g3bp1.S (Ras GTPase-activating protein-binding protein 1 isoform X1), Xenopus laevis

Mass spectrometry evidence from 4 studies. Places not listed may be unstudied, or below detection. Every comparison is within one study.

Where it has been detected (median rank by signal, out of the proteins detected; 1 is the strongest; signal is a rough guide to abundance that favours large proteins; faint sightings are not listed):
  oocytes | #1100 of 5100 (1 study)
  animal cap blastomeres | #500 of 740 (1 study)

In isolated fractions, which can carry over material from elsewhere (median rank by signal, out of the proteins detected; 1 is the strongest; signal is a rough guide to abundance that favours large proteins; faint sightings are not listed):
  egg extract, sucrose gradient fraction | #360 of 2000 (1 study)
  D11 blastomere, aspirated subcellular portion | #310 of 1200 (1 study)